## PE O-35:3

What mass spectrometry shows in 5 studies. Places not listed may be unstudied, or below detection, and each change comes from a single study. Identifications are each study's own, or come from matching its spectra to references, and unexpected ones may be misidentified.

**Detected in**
  RCC4 cells (Homo sapiens) | 1 study
  brain (Mus musculus) | 1 study
  epididymal adipose tissue (Mus musculus) | 1 study
  cerebral cortex (Mus musculus) | 1 study
  skeletal muscle (Mus musculus) | 1 study
  hippocampus (Rattus norvegicus) | 1 study
  lung (Rattus norvegicus) | 1 study

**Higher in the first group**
  cerebral cortex of male C57BL/6J mice; aged (112 weeks) vs young (8 weeks): 3.1x (n=5)
  femoral muscle of male C57BL/6J mice; aged (112 weeks) vs young (8 weeks): 1.9x (n=5)